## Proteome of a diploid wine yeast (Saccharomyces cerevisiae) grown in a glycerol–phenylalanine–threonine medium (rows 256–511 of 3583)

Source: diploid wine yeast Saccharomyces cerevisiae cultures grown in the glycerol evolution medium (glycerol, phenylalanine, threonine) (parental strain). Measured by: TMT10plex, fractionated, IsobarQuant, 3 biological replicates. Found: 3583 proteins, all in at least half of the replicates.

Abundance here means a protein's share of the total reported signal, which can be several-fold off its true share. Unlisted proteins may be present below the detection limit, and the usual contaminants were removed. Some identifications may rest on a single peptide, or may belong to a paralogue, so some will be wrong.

gene,protein,amount (ppm)
BBC1,Myosin tail region-interacting protein MTI1,900
CTR9,RNA polymerase-associated protein CTR9,900
NNR2,ATP-dependent (S)-NAD(P)H-hydrate dehydratase,900
YMR027W,Damage-control phosphatase YMR027W,890
AYR1,NADPH-dependent 1-acyldihydroxyacetone phosphate reductase,890
GLK1,Glucokinase-1,890
RPT4,26S proteasome subunit RPT4,890
CCT6,T-complex protein 1 subunit zeta,880
PIL1,Sphingolipid long chain base-responsive protein PIL1,880
CDC12,Cell division control protein 12,880
VMA4,V-type proton ATPase subunit E,880
ATH1,Periplasmic acid trehalase ATH1,870
MET3,Sulfate adenylyltransferase,870
GPD1,Glycerol-3-phosphate dehydrogenase [NAD(+)] 1,870
RPL12A,Large ribosomal subunit protein uL11A,860
HXK1,Hexokinase-1,860
ILV3,"Dihydroxy-acid dehydratase, mitochondrial",860
RPL35A,Large ribosomal subunit protein uL29A,860
LEU2,3-isopropylmalate dehydrogenase,860
FDH1,Formate dehydrogenase 1,860
RPL6A,Large ribosomal subunit protein eL6A,860
ARB1,ABC transporter ATP-binding protein ARB1,860
NOC2,Nucleolar complex protein 2,860
RPL16A,Large ribosomal subunit protein uL13A,850
LEU4,2-isopropylmalate synthase,850
ADE3,"C-1-tetrahydrofolate synthase, cytoplasmic",850
MLS1,Malate synthase 1,850
GUT1,Glycerol kinase,840
CCT5,T-complex protein 1 subunit epsilon,840
ICL1,Isocitrate lyase,840
XRN1,5'-3' exoribonuclease 1,840
RPN1,26S proteasome regulatory subunit RPN1,830
TIM44,Mitochondrial import inner membrane translocase subunit TIM44,830
SUI3,Eukaryotic translation initiation factor 2 subunit beta,830
TPD3,Protein phosphatase PP2A regulatory subunit A,820
RPL34B,Large ribosomal subunit protein eL34B,820
PMA2,Plasma membrane ATPase 2,820
GDH2,NAD-specific glutamate dehydrogenase,810
RPS25B,Small ribosomal subunit protein eS25B,810
YNL247W,Cysteine--tRNA ligase,810
PET9,"ADP,ATP carrier protein 2",810
CLC1,Clathrin light chain,810
YPR1,Aldehyde reductase YPR1,800
NOP1,rRNA 2'-O-methyltransferase fibrillarin,800
RPS16A,Small ribosomal subunit protein uS9A,800
ISW1,ISWI chromatin-remodeling complex ATPase ISW1,800
VMA13,V-type proton ATPase subunit H,790
MLP1,Protein MLP1,790
SUB2,ATP-dependent RNA helicase SUB2,790
ADE6,Phosphoribosylformylglycinamidine synthase,790
ADE13,Adenylosuccinate lyase,780
DUG1,Cys-Gly metallodipeptidase DUG1,780
SUI2,Eukaryotic translation initiation factor 2 subunit alpha,770
CMK2,Calcium/calmodulin-dependent protein kinase II,770
IDP1,"Isocitrate dehydrogenase [NADP], mitochondrial",770
MDG1,Signal transduction protein MDG1,770
NCE102,Non-classical export protein 2,770
RPT3,26S proteasome regulatory subunit 6B homolog,770
GCY1,Glycerol 2-dehydrogenase (NADP(+)),770
COY1,Protein CASP,770
LYS9,"Saccharopine dehydrogenase [NADP(+), L-glutamate-forming]",770
YNL134C,Uncharacterized protein YNL134C,770
THO1,Protein THO1,760
DEF1,RNA polymerase II degradation factor 1,760
MGE1,"GrpE protein homolog, mitochondrial",760
CPS1,Carboxypeptidase S,760
VPS5,Vacuolar protein sorting-associated protein 5,760
SAC6,Fimbrin,760
NCP1,NADPH--cytochrome P450 reductase,750
CDC55,Protein phosphatase PP2A regulatory subunit B,750
IGO2,mRNA stability protein IGO2,750
ILS1,"Isoleucine--tRNA ligase, cytoplasmic",750
ERR1,Enolase-related protein 1,750
FMP16,"Protein FMP16, mitochondrial",750
ZUO1,Zuotin,750
TRP5,Tryptophan synthase,750
TCB1,Tricalbin-1,750
BAP2,Leu/Val/Ile amino-acid permease,750
NDE1,"External NADH-ubiquinone oxidoreductase 1, mitochondrial",740
RPS10B,Small ribosomal subunit protein eS10B,740
TPS1,"Alpha,alpha-trehalose-phosphate synthase [UDP-forming] 56 kDa subunit",740
ARG4,Argininosuccinate lyase,740
ERG10,Acetyl-CoA acetyltransferase,740
HIS4,Histidine biosynthesis trifunctional protein,740
PBI2,Protease B inhibitor 2,740
YOL098C,Uncharacterized protein YOL098C,740
ILV2,"Acetolactate synthase catalytic subunit, mitochondrial",740
HHF1,Histone H4,740
SRP72,Signal recognition particle subunit SRP72,730
FMP52,"Protein FMP52, mitochondrial",730
SEC21,Coatomer subunit gamma,730
NIC96,Nucleoporin NIC96,730
CDC37,Hsp90 co-chaperone Cdc37,730
TFG1,Transcription initiation factor IIF subunit alpha,730
SSQ1,"Iron-sulfur cluster biogenesis chaperone, mitochondrial",730
GCV2,"Glycine dehydrogenase (decarboxylating), mitochondrial",720
RPS1A,Small ribosomal subunit protein eS1A,720
RPL32,Large ribosomal subunit protein eL32,720
CAR2,Ornithine aminotransferase,720
MCR1,NADH-cytochrome b5 reductase 2,720
SDH1,"Succinate dehydrogenase [ubiquinone] flavoprotein subunit, mitochondrial",720
MEF1,"Elongation factor G, mitochondrial",720
TEF4,Elongation factor 1-gamma 2,710
SYP1,Suppressor of yeast profilin deletion,710
MAE1,"NAD-dependent malic enzyme, mitochondrial",710
PRX1,"Peroxiredoxin PRX1, mitochondrial",710
RLI1,Translation initiation factor RLI1,700
AAC1,"ADP,ATP carrier protein 1",700
RPB2,DNA-directed RNA polymerase II subunit RPB2,700
SUP45,Eukaryotic peptide chain release factor subunit 1,700
JEN1,Carboxylic acid transporter protein homolog,700
SWH1,Oxysterol-binding protein homolog 1,700
FAA4,Long-chain-fatty-acid--CoA ligase 4,700
MES1,"Methionine--tRNA ligase, cytoplasmic",700
PAN1,Actin cytoskeleton-regulatory complex protein PAN1,690
SSZ1,Ribosome-associated complex subunit SSZ1,690
ARP2,Actin-related protein 2,690
RVB1,RuvB-like protein 1,690
NOP13,Nucleolar protein 13,680
TYS1,"Tyrosine--tRNA ligase, cytoplasmic",680
CMK1,Calcium/calmodulin-dependent protein kinase I,680
CAR1,Arginase,680
ERG5,C-22 sterol desaturase ERG5,680
ATP4,"ATP synthase subunit 4, mitochondrial",680
TCP1,T-complex protein 1 subunit alpha,680
DPM1,Dolichol-phosphate mannosyltransferase,680
MIS1,"C-1-tetrahydrofolate synthase, mitochondrial",680
CRP1,Cruciform DNA-recognizing protein 1,680
YRA1,RNA annealing protein YRA1,680
IST2,Increased sodium tolerance protein 2,670
RPS17A,Small ribosomal subunit protein eS17A,670
NAM9,Small ribosomal subunit protein uS4m,670
RPS2,Small ribosomal subunit protein uS5,670
NAT1,N-terminal acetyltransferase A complex subunit NAT1,670
SBP1,Single-stranded nucleic acid-binding protein,670
SSA1,Heat shock protein SSA1,670
YGR266W,Uncharacterized protein YGR266W,660
CTA1,Peroxisomal catalase A,660
UGA1,4-aminobutyrate aminotransferase,660
RPS19B,Small ribosomal subunit protein eS19B,660
ERG20,Farnesyl pyrophosphate synthase,660
SIS1,Protein SIS1,660
FMP46,"Putative redox protein FMP46, mitochondrial",660
TSA1,Peroxiredoxin TSA1,660
GSF2,Glucose-signaling factor 2,660
VMA10,V-type proton ATPase subunit G,660
SOD1,Superoxide dismutase [Cu-Zn],660
RSM23,Small ribosomal subunit protein mS29,660
CCT2,T-complex protein 1 subunit beta,650
GSH2,Glutathione synthetase GSH2,650
ADY2,Accumulation of dyads protein 2,650
TIF5,Eukaryotic translation initiation factor 5,650
CAJ1,Protein CAJ1,650
MRP8,Uncharacterized protein MRP8,650
AIM21,Altered inheritance of mitochondria protein 21,650
HOM2,Aspartate-semialdehyde dehydrogenase,650
MXR1,Peptide methionine sulfoxide reductase,650
PMC1,Calcium-transporting ATPase 2,650
HHO1,Histone H1,640
SEC31,Protein transport protein SEC31,630
SEG1,Eisosome protein SEG1,630
YNR021W,UPF0674 endoplasmic reticulum membrane protein YNR021W,630
STH1,Nuclear protein STH1/NPS1,630
SEC23,Protein transport protein SEC23,630
UGA2,Succinate-semialdehyde dehydrogenase [NADP(+)],630
PRE5,Proteasome subunit alpha type-6,630
RPS23A,Small ribosomal subunit protein uS12A,620
MIR1,Mitochondrial phosphate carrier protein,620
OSH2,Oxysterol-binding protein homolog 2,620
PNC1,Nicotinamidase,620
YML131W,Uncharacterized membrane protein YML131W,620
OLA1,Obg-like ATPase 1,610
GUA1,GMP synthase [glutamine-hydrolyzing],610
PMI40,Mannose-6-phosphate isomerase,610
RSC8,Chromatin structure-remodeling complex protein RSC8,610
RAS2,Ras-like protein 2,610
DCS2,Inactive diphosphatase DCS2,610
SDS22,Protein phosphatase 1 regulatory subunit SDS22,600
YET1,Endoplasmic reticulum transmembrane protein 1,600
GLO3,ADP-ribosylation factor GTPase-activating protein GLO3,600
INO1,Inositol-3-phosphate synthase,600
GRE1,Protein GRE1,600
CRM1,Exportin-1,600
NOP56,Nucleolar protein 56,600
ECM14,Inactive metallocarboxypeptidase ECM14,600
FMP40,"Protein adenylyltransferase SelO, mitochondrial",600
SEC27,Coatomer subunit beta',600
NPT1,Nicotinate phosphoribosyltransferase,600
SSA2,Heat shock protein SSA2,590
PDX3,Pyridoxamine 5'-phosphate oxidase,590
CYM1,"Presequence protease, mitochondrial",590
PDX1,"Pyruvate dehydrogenase complex protein X component, mitochondrial",590
MTC1,Maintenance of telomere capping protein 1,590
ARO3,"Phospho-2-dehydro-3-deoxyheptonate aldolase, phenylalanine-inhibited",590
MET22,"3'(2'),5'-bisphosphate nucleotidase",590
ECM4,Glutathione S-transferase omega-like 2,590
GCD11,Eukaryotic translation initiation factor 2 subunit gamma,590
SKP1,Suppressor of kinetochore protein 1,590
SSD1,Protein SSD1,590
RPS5,Small ribosomal subunit protein uS7,590
NFS1,"Cysteine desulfurase, mitochondrial",590
MSS116,"ATP-dependent RNA helicase MSS116, mitochondrial",590
YTA12,Mitochondrial inner membrane m-AAA protease component YTA12,580
FRS1,Phenylalanine--tRNA ligase beta subunit,580
AIM2,Protein AIM2,580
TIF34,Eukaryotic translation initiation factor 3 subunit I,580
GPT2,Glycerol-3-phosphate O-acyltransferase 2,580
CWP1,Cell wall protein CWP1,580
KRS1,"Lysine--tRNA ligase, cytoplasmic",580
MSS51,"Protein MSS51, mitochondrial",580
VPH1,"V-type proton ATPase subunit a, vacuolar isoform",580
NAB3,Nuclear polyadenylated RNA-binding protein 3,580
VID27,Vacuolar import and degradation protein 27,580
RSP5,E3 ubiquitin-protein ligase RSP5,570
PDI1,Protein disulfide-isomerase,570
YHM2,Citrate/oxoglutarate carrier protein,570
OXP1,5-oxoprolinase,570
DOM34,Protein DOM34,570
HTS1,"Histidine--tRNA ligase, mitochondrial",570
CUE5,Ubiquitin-binding protein CUE5,570
TIF35,Eukaryotic translation initiation factor 3 subunit G,560
CDC53,Cell division control protein 53,560
YKR018C,IML2-like protein YKR018C,560
DHH1,ATP-dependent RNA helicase DHH1,560
ALD3,Aldehyde dehydrogenase [NAD(P)+] 2,560
HCR1,Eukaryotic translation initiation factor 3 subunit J,560
QCR7,"Cytochrome b-c1 complex subunit 7, mitochondrial",560
ADE1,Phosphoribosylaminoimidazole-succinocarboxamide synthase,560
PRE10,Probable proteasome subunit alpha type-7,560
REG1,Resistance to glucose repression protein 1,560
HMG1,3-hydroxy-3-methylglutaryl-coenzyme A reductase 1,560
CCT7,T-complex protein 1 subunit eta,560
CPA2,Carbamoyl phosphate synthase arginine-specific large chain,550
RPT6,26S proteasome regulatory subunit 8 homolog,550
TIF3,Eukaryotic translation initiation factor 4B,550
SPC42,Spindle pole body component SPC42,550
GDI1,Rab GDP-dissociation inhibitor,550
RPN3,26S proteasome regulatory subunit RPN3,550
SPC110,Spindle pole body component 110,550
NDE2,"External NADH-ubiquinone oxidoreductase 2, mitochondrial",550
CYS3,Cystathionine gamma-lyase,550
SHE4,SWI5-dependent HO expression protein 4,550
RPA135,DNA-directed RNA polymerase I subunit RPA135,550
GLR1,Glutathione reductase,550
GND1,"6-phosphogluconate dehydrogenase, decarboxylating 1",540
DIC1,Mitochondrial dicarboxylate transporter,540
RPL29,Large ribosomal subunit protein eL29,540
SEC18,Vesicular-fusion protein SEC18,540
NUM1,Nuclear migration protein NUM1,540
TMA46,Translation machinery-associated protein 46,540
WTM1,Transcriptional modulator WTM1,540
RRP9,Ribosomal RNA-processing protein 9,540
HSP42,Heat shock protein 42,540
ARP3,Actin-related protein 3,540
GFA1,Glutamine--fructose-6-phosphate aminotransferase [isomerizing],540
YMR226C,NADP-dependent 3-hydroxy acid dehydrogenase,530